# Proteins captured by the PQQ6 photo-affinity probe in living Pseudomonas putida KT2440, compared with native PQQ

PQQ6 is a PQQ derivative with a diazirine photo-cross-linker and alkyne handle attached at the C9 carboxylate, with its remaining carboxylates kept as methyl esters. Living P. putida cells were treated with the probe, UV cross-linked, lysed, clicked to biotin azide and enriched on streptavidin. Cells treated with native PQQ served as the background control.

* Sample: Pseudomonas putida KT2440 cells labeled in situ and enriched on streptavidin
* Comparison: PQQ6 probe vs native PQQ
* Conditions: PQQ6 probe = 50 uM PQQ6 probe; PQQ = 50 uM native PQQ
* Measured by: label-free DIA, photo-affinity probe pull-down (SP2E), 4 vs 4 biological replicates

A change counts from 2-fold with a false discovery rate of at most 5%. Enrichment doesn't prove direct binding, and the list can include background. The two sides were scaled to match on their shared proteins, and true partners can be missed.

Of 3278 proteins compared, 39 were enriched.

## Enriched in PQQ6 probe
Flagellar hook-associated protein 2 (fliD): 12×, 4/4 agree; Transporter (PP_2853): 7.8×, 4/4 agree; Flagellin (fliC): 7.8×, 4/4 agree; DUF945 domain-containing protein (PP_1230): 5.7×, 4/4 agree; Negative regulator of flagellin synthesis (flgM): 3.7×, 4/4 agree; Large ribosomal subunit protein bL12 (rplL): 3.6×, 4/4 agree; Chaperone protein HtpG (htpG): 3.5×, 4/4 agree; Basic-amino-acid specific porin OprD (oprD): 3.2×, 4/4 agree; Trigger factor (tig): 3.1×, 4/4 agree; Peptidoglycan hydrolase FlgJ (flgJ): 3.1×, 4/4 agree; Efflux pump membrane transporter (mexB): 2.9×, 4/4 agree; Surface adhesion protein (PP_0806): 2.7×, 4/4 agree; Ribose ABC transporter, periplasmic ribose-binding subunit (rbsB): 2.7×, 4/4 agree; Phosphoserine phosphatase (serB): 2.6×, 4/4 agree; Peptidyl-prolyl cis-trans isomerase D (PP_2304): 2.6×, 4/4 agree; OsmY-related protein (PP_4707): 2.5×, 4/4 agree; Aldehyde dehydrogenase (aldB-II): 2.5×, 4/4 agree; NLPA lipoprotein (plpB): 2.5×, 4/4 agree; Uncharacterized protein (PP_3983): 2.2×, 4/4 agree; Phage sheath protein (PP_3869): 2.2×, 4/4 agree; Outer membrane protein OprG (oprG): 2.2×, 4/4 agree; Activator of NRII(GlnL/NtrB) phosphatase (glnK): 2.2×, 4/4 agree; Periplasmic cystine-binding protein (fliY): 2.1×, 4/4 agree; Methionine ABC transporter, periplasmic binding protein (metQ): 2.1×, 4/4 agree; Gamma carbonic anhydrase family protein (PP_1454): 2.1×, 4/4 agree; Imelysin-like domain-containing protein (PP_0913): 2.1×, 4/4 agree; Electron transfer flavoprotein subunit alpha (etfA): 2×, 4/4 agree; Outer-membrane porin D (oprQ): 2×, 4/4 agree; Nucleic acid cold-shock chaperone (cspA-II): 2×, 4/4 agree.

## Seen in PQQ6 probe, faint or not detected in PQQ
Flagellar hook-associated protein FlgL (flgL): 4/4 replicates; Transcriptional regulator, LysR family (PP_3143): 4/4 replicates; Flagellar hook protein FlgE (flgE): 4/4 replicates; Tricarboxylate-specific outer membrane porin (opdH): 4/4 replicates; DUF4265 domain-containing protein (PP_4567): 4/4 replicates; Transposase (PP_3964): 4/4 replicates; Uncharacterized protein (PP_5562): 4/4 replicates; YD repeat-containing protein (PP_1887): 4/4 replicates.
Lipopolysaccharide core biosynthesis protein (PP_3016): 4/4 replicates; Pyrroloquinoline quinone biosynthesis protein PqqE (PP_0367): 4/4 replicates.

Flagellar proteins dominate the top of this list, including FliD, flagellin, FlgM, FlgJ, FlgE and FlgL. Surface-exposed structures may be labelled readily by a cell-permeable probe, so their enrichment need not mean specific cofactor binding. The PQQ biosynthesis enzyme PqqE is captured only with the probe, alongside HtpG, trigger factor and PpiD.